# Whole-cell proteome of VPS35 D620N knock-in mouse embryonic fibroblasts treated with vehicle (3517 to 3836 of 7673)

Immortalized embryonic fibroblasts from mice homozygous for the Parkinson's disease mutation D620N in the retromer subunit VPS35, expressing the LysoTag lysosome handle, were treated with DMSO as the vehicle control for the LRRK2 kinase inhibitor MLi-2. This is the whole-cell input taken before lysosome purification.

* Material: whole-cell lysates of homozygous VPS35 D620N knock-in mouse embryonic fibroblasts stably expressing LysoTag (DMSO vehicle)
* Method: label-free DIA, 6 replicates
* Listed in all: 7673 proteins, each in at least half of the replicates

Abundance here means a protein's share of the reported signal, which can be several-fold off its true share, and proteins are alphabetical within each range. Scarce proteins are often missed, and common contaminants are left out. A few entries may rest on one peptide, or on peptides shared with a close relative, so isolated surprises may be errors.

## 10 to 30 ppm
gene,protein_name
Abcb6,ATP-binding cassette sub-family B member 6
Abhd6,Monoacylglycerol lipase ABHD6
Acsf3,"Malonate--CoA ligase ACSF3, mitochondrial"
Actr10,Actin-related protein 10
Add1,Alpha-adducin
Ado,2-aminoethanethiol dioxygenase
Adprh,ADP-ribosylhydrolase ARH1
Ahsa2,Activator of 90 kDa heat shock protein ATPase homolog 2
Aif1l,Allograft inflammatory factor 1-like
Alg10b,"Dol-P-Glc:Glc(2)Man(9)GlcNAc(2)-PP-Dol alpha-1,2-glucosyltransferase"
Alg11,"GDP-Man:Man(3)GlcNAc(2)-PP-Dol alpha-1,2-mannosyltransferase"
Ap3s1,AP-3 complex subunit sigma-1
Apbb2,Amyloid beta precursor protein binding family B member 2
Arb2a,Cotranscriptional regulator ARB2A
Arhgap5,Rho GTPase-activating protein 5
Arhgdib,Rho GDP-dissociation inhibitor 2
Arid1b,AT-rich interactive domain-containing protein 1B
Arl13b,ADP-ribosylation factor-like protein 13B
Arl14ep,ARL14 effector protein
Arl15,ADP-ribosylation factor-like protein 15
Arsa,Arylsulfatase A
Asap1,"Arf-GAP with SH3 domain, ANK repeat and PH domain-containing protein 1"
Atp11c,Phospholipid-transporting ATPase 11C
Atp6v0a2,V-type proton ATPase 116 kDa subunit a 2
Atpaf1,ATP synthase mitochondrial F1 complex assembly factor 1
B4galt1,"Beta-1,4-galactosyltransferase 1"
Banf1,Barrier-to-autointegration factor
Baz1a,Bromodomain adjacent to zinc finger domain protein 1A
Bphl,Serine hydrolase BPHL
Brox,BRO1 domain-containing protein BROX
Bud23,18S rRNA (guanine-N(7))-methyltransferase
Cab39,Calcium-binding protein 39
Cars2,"Probable cysteine--tRNA ligase, mitochondrial"
Ccdc12,Coiled-coil domain-containing protein 12
Ccdc174,Coiled-coil domain-containing protein 174
Ccdc22,Coiled-coil domain-containing protein 22
Ccdc88a,Girdin
Cd276,CD276 antigen
Cd2ap,CD2-associated protein
Cdc20,Cell division cycle protein 20 homolog
Cdca8,Borealin
Cdh13,Cadherin-13
Cdk9,Cyclin-dependent kinase 9
Cdkal1,Threonylcarbamoyladenosine tRNA methylthiotransferase
Cep128,Centrosomal protein of 128 kDa
Champ1,Chromosome alignment-maintaining phosphoprotein 1
Chchd1,Small ribosomal subunit protein mS37
Chchd7,Coiled-coil-helix-coiled-coil-helix domain-containing protein 7
Chmp1a,Charged multivesicular body protein 1a
Cit,Citron Rho-interacting kinase
Ckap2,Cytoskeleton-associated protein 2
Clk3,Dual specificity protein kinase CLK3
Cltb,Clathrin light chain B
Commd2,COMM domain-containing protein 2
Copz1,Coatomer subunit zeta-1
Cox20,"Cytochrome c oxidase assembly protein COX20, mitochondrial"
Crabp2,Cellular retinoic acid-binding protein 2
Crat,Carnitine O-acetyltransferase
Csnk1g1,Casein kinase I isoform gamma-1
Ctdspl2,CTD small phosphatase-like protein 2
Cth,Cystathionine gamma-lyase
Cttnbp2nl,CTTNBP2 N-terminal-like protein
Dab2ip,Disabled homolog 2-interacting protein
Dbr1,Lariat debranching enzyme
Dcp1a,mRNA-decapping enzyme 1A
Dcps,m7GpppX diphosphatase
Ddx49,Probable ATP-dependent RNA helicase DDX49
Dennd10,DENN domain-containing protein 10
Dennd4c,DENN domain-containing protein 4C
Derl2,Derlin-2
Dgcr8,Microprocessor complex subunit DGCR8
Dhcr24,Delta(24)-sterol reductase
Dhps,Deoxyhypusine synthase
Diaph2,Protein diaphanous homolog 2
Dmac1,Distal membrane-arm assembly complex protein 1
Dmac2,Distal membrane-arm assembly complex protein 2
Dmap1,DNA methyltransferase 1-associated protein 1
Dnajb12,DnaJ homolog subfamily B member 12
Dock9,Dedicator of cytokinesis protein 9
Dph2,2-(3-amino-3-carboxypropyl)histidine synthase subunit 2
Dsp,Desmoplakin
Echdc1,Ethylmalonyl-CoA decarboxylase
Edem3,ER degradation-enhancing alpha-mannosidase-like protein 3
Efl1,Elongation factor-like GTPase 1
Efnb1,Ephrin-B1
Eral1,"GTPase Era, mitochondrial"
Eri1,3'-5' exoribonuclease 1
Erlec1,Endoplasmic reticulum lectin 1
Exoc2,Exocyst complex component 2
Exoc4,Exocyst complex component 4
Ext1,Exostosin-1
Ext2,Exostosin-2
Fam136a,Protein FAM136A
Fbxl20,F-box/LRR-repeat protein 20
Fnip1,Folliculin-interacting protein 1
Fsaf1,40S small subunit processome assembly factor 1
Gak,Cyclin-G-associated kinase
Galnt10,Polypeptide N-acetylgalactosaminyltransferase 10
Gde1,Glycerophosphodiester phosphodiesterase 1
Gfer,FAD-linked sulfhydryl oxidase ALR
Glmp,Glycosylated lysosomal membrane protein
Gmppa,Mannose-1-phosphate guanylyltransferase regulatory subunit alpha
Golga3,Golgin subfamily A member 3
Gpsm1,G-protein-signaling modulator 1
Gpx1,Glutathione peroxidase 1
Gsk3a,Glycogen synthase kinase-3 alpha
Hmg20a,High mobility group protein 20A
Hoxd13,Homeobox protein Hox-D13
Hspa1l,Heat shock 70 kDa protein 1-like
Hspb1,Heat shock protein beta-1
Ifngr1,Interferon gamma receptor 1
Igsf3,Immunoglobulin superfamily member 3
Impa2,Inositol monophosphatase 2
Incenp,Inner centromere protein
Ints8,Integrator complex subunit 8
Ints9,Integrator complex subunit 9
Ipo11,Importin-11
Irf2bpl,Probable E3 ubiquitin-protein ligase IRF2BPL
Isoc1,Isochorismatase domain-containing protein 1
Ivns1abp,Influenza virus NS1A-binding protein homolog
Jagn1,Protein jagunal homolog 1
Kctd12,BTB/POZ domain-containing protein KCTD12
Keap1,Kelch-like ECH-associated protein 1
Kif11,Kinesin-like protein KIF11
Kif1c,Kinesin-like protein KIF1C
Klc3,Kinesin light chain 3
Klhl9,Kelch-like protein 9
Lars2,"Probable leucine--tRNA ligase, mitochondrial"
Ldah,Lipid droplet-associated hydrolase
Leng8,Leukocyte receptor cluster member 8 homolog
Lgals8,Galectin-8
Lix1l,LIX1-like protein
Lpar1,Lysophosphatidic acid receptor 1
Lpcat1,Lysophosphatidylcholine acyltransferase 1
Lrch1,Leucine-rich repeat and calponin homology domain-containing protein 1
Lsp1,Lymphocyte-specific protein 1
Lyz1,Lysozyme C-1
Maff,Transcription factor MafF
Magi1,"Membrane-associated guanylate kinase, WW and PDZ domain-containing protein 1"
Maip1,"m-AAA protease-interacting protein 1, mitochondrial"
Map2k4,Dual specificity mitogen-activated protein kinase kinase 4
Mapre3,Microtubule-associated protein RP/EB family member 3
Mark3,MAP/microtubule affinity-regulating kinase 3
Mbd2,Methyl-CpG-binding domain protein 2
Mbtps2,Membrane-bound transcription factor site-2 protease
Mcm3ap,Germinal-center associated nuclear protein
Mcrip1,Mapk-regulated corepressor-interacting protein 1
Mcur1,Mitochondrial calcium uniporter regulator 1
Meaf6,Chromatin modification-related protein MEAF6
Med1,Mediator of RNA polymerase II transcription subunit 1
Med14,Mediator of RNA polymerase II transcription subunit 14
Med17,Mediator of RNA polymerase II transcription subunit 17
Med20,Mediator of RNA polymerase II transcription subunit 20
Mettl16,RNA N(6)-adenosine-methyltransferase METTL16
Mex3c,RNA-binding E3 ubiquitin-protein ligase MEX3C
Mfn1,Mitofusin-1
Mms19,MMS19 nucleotide excision repair protein homolog
Mrpl42,Large ribosomal subunit protein mL42
Mrpl48,Large ribosomal subunit protein mL48
Mtif2,"Translation initiation factor IF-2, mitochondrial"
Mtmr2,"Phosphatidylinositol-3,5-bisphosphate 3-phosphatase MTMR2"
Myo19,Unconventional myosin-XIX
Naa20,N-alpha-acetyltransferase 20
Naa40,N-alpha-acetyltransferase 40
Ncbp3,Nuclear cap-binding protein subunit 3
Nceh1,Neutral cholesterol ester hydrolase 1
Ndufb8,"NADH dehydrogenase [ubiquinone] 1 beta subcomplex subunit 8, mitochondrial"
Nedd1,Protein NEDD1
Nelfa,Negative elongation factor A
Nemf,Ribosome quality control complex subunit NEMF
Nfrkb,Nuclear factor related to kappa-B-binding protein
Nle1,Notchless protein homolog 1
Noa1,Nitric oxide-associated protein 1
Nol12,Nucleolar protein 12
Nom1,Nucleolar MIF4G domain-containing protein 1
Npnt,Nephronectin
Npr2,Atrial natriuretic peptide receptor 2
Nsd3,Histone-lysine N-methyltransferase NSD3
Nsmce3,Non-structural maintenance of chromosomes element 3 homolog
Nubp2,Cytosolic Fe-S cluster assembly factor NUBP2
Nudcd3,NudC domain-containing protein 3
Nudt19,Acyl-coenzyme A diphosphatase NUDT19
Oas1a,2'-5'-oligoadenylate synthase 1A
Odr4,Protein odr-4 homolog
Oga,Protein O-GlcNAcase
P4ha3,Prolyl 4-hydroxylase subunit alpha-3
Papola,Poly(A) polymerase alpha
Papss1,Bifunctional 3'-phosphoadenosine 5'-phosphosulfate synthase 1
Pard3,Partitioning defective 3 homolog
Parl,"Presenilin-associated rhomboid-like protein, mitochondrial"
Pcid2,PCI domain-containing protein 2
Pcyt2,Ethanolamine-phosphate cytidylyltransferase
Pdpr,"Pyruvate dehydrogenase phosphatase regulatory subunit, mitochondrial"
Pex3,Peroxisomal biogenesis factor 3
Pgs1,"CDP-diacylglycerol--glycerol-3-phosphate 3-phosphatidyltransferase, mitochondrial"
Phc2,Polyhomeotic-like protein 2
Phf23,PHD finger protein 23
Phyhd1,Phytanoyl-CoA dioxygenase domain-containing protein 1
Pi4k2a,Phosphatidylinositol 4-kinase type 2-alpha
Pip4k2b,Phosphatidylinositol 5-phosphate 4-kinase type-2 beta
Pitpnm1,Membrane-associated phosphatidylinositol transfer protein 1
Plscr1,Phospholipid scramblase 1
Pold2,DNA polymerase delta subunit 2
Pomk,Protein O-mannose kinase
Ppil3,Peptidyl-prolyl cis-trans isomerase-like 3
Ppil4,Peptidyl-prolyl cis-trans isomerase-like 4
Ppp1r9b,Neurabin-2
Ppp2r5e,Serine/threonine-protein phosphatase 2A 56 kDa regulatory subunit epsilon isoform
Ppp4r3b,Serine/threonine-protein phosphatase 4 regulatory subunit 3B
Prim2,DNA primase large subunit
Prnp,Major prion protein
Psmg1,Proteasome assembly chaperone 1
Psmg2,Proteasome assembly chaperone 2
Ptcd1,"Pentatricopeptide repeat-containing protein 1, mitochondrial"
Ptdss2,Phosphatidylserine synthase 2
Ptpn2,Tyrosine-protein phosphatase non-receptor type 2
Ptpn21,Tyrosine-protein phosphatase non-receptor type 21
Pum2,Pumilio homolog 2
Rab11fip5,Rab11 family-interacting protein 5
Rab22a,Ras-related protein Rab-22A
Rab39b,Ras-related protein Rab-39B
Rab4a,Ras-related protein Rab-4A
Rad51,DNA repair protein RAD51 homolog 1
Rai14,Ankycorbin
Rbm27,RNA-binding protein 27
Rbm4,RNA-binding protein 4
Rbx1,E3 ubiquitin-protein ligase RBX1
Rdh13,Retinol dehydrogenase 13
Rdh14,Retinol dehydrogenase 14
Reep4,Receptor expression-enhancing protein 4
Rictor,Rapamycin-insensitive companion of mTOR
Riok1,Serine/threonine-protein kinase RIO1
Rnf7,RING-box protein 2
Rp2,Protein XRP2
Rpe,Ribulose-phosphate 3-epimerase
Rpp14,Ribonuclease P protein subunit p14
Rpp38,Ribonuclease P protein subunit p38
Rpp40,Ribonuclease P protein subunit p40
Rsrc2,Arginine/serine-rich coiled-coil protein 2
RtcA,RNA 3'-terminal phosphate cyclase
S100a6,Protein S100-A6
Sbf1,Myotubularin-related protein 5
Sc5d,Lathosterol oxidase
Scfd2,Sec1 family domain-containing protein 2
Scnm1,Sodium channel modifier 1
Sil1,Nucleotide exchange factor SIL1
Sipa1l1,Signal-induced proliferation-associated 1-like protein 1
Slc25a17,Peroxisomal membrane protein PMP34
Slc25a30,Kidney mitochondrial carrier protein 1
Slc30a1,Proton-coupled zinc antiporter SLC30A1
Slc31a1,High affinity copper uptake protein 1
Slc39a6,Zinc transporter ZIP6
Slc4a7,Sodium bicarbonate cotransporter 3
Smad1,Mothers against decapentaplegic homolog 1
Smc6,Structural maintenance of chromosomes protein 6
Smdt1,"Essential MCU regulator, mitochondrial"
Smoc2,SPARC-related modular calcium-binding protein 2
Snap29,Synaptosomal-associated protein 29
Snx18,Sorting nexin-18
Spin1,Spindlin-1
Srbd1,S1 RNA-binding domain-containing protein 1
Stard3nl,STARD3 N-terminal-like protein
Stx17,Syntaxin-17
Sugp1,SURP and G-patch domain-containing protein 1
Suox,"Sulfite oxidase, mitochondrial"
Syvn1,E3 ubiquitin-protein ligase synoviolin
Tacc2,Transforming acidic coiled-coil-containing protein 2
Taf9,Transcription initiation factor TFIID subunit 9
Taok1,Serine/threonine-protein kinase TAO1
Tax1bp1,Tax1-binding protein 1 homolog
Tcf25,Ribosome quality control complex subunit TCF25
Tdrd3,Tudor domain-containing protein 3
Thnsl1,Threonine synthase-like 1
Timm22,Mitochondrial import inner membrane translocase subunit Tim22
Timmdc1,"Complex I assembly factor TIMMDC1, mitochondrial"
Tmem168,Transmembrane protein 168
Tmem176b,Transmembrane protein 176B
Tmem9,Proton-transporting V-type ATPase complex assembly regulator TMEM9
Tmf1,TATA element modulatory factor
Tnrc6a,Trinucleotide repeat-containing gene 6A protein
Tom1,Target of Myb1 membrane trafficking protein
Top3b,DNA topoisomerase 3-beta-1
Trappc1,Trafficking protein particle complex subunit 1
Trappc6b,Trafficking protein particle complex subunit 6B
Trim47,E3 ubiquitin-protein ligase TRIM47
Trim59,Tripartite motif-containing protein 59
Trmt1,tRNA (guanine(26)-N(2))-dimethyltransferase
Trmt10a,tRNA methyltransferase 10 homolog A
Ttc27,Tetratricopeptide repeat protein 27
Ttf2,Transcription termination factor 2
Tubgcp2,Gamma-tubulin complex component 2
Tut4,Terminal uridylyltransferase 4
Ube2c,Ubiquitin-conjugating enzyme E2 C
Ube2g2,Ubiquitin-conjugating enzyme E2 G2
Ube2v2,Ubiquitin-conjugating enzyme E2 variant 2
Ubr2,E3 ubiquitin-protein ligase UBR2
Ubtd2,Ubiquitin domain-containing protein 2
Uchl1,Ubiquitin carboxyl-terminal hydrolase isozyme L1
Urod,Uroporphyrinogen decarboxylase
Use1,Vesicle transport protein USE1
Utp11,Probable U3 small nucleolar RNA-associated protein 11
Uxs1,UDP-glucuronic acid decarboxylase 1
Virma,Protein virilizer homolog
Vps25,Vacuolar protein-sorting-associated protein 25
Vps26c,Vacuolar protein sorting-associated protein 26C
Vps36,Vacuolar protein-sorting-associated protein 36
Vps45,Vacuolar protein sorting-associated protein 45
Vrk2,Serine/threonine-protein kinase VRK2
Wac,WW domain-containing adapter protein with coiled-coil
Wars2,"Tryptophan--tRNA ligase, mitochondrial"
Wdr70,WD repeat-containing protein 70
Xpnpep3,Xaa-Pro aminopeptidase 3
Xpo7,Exportin-7
Yif1a,Protein YIF1A
Zc3hc1,Zinc finger C3HC-type protein 1
Zdhhc21,Palmitoyltransferase ZDHHC21
Zdhhc5,Palmitoyltransferase ZDHHC5
Zmym4,Zinc finger MYM-type protein 4
Znf106,Zinc finger protein 106
Zzef1,Zinc finger ZZ-type and EF-hand domain-containing protein 1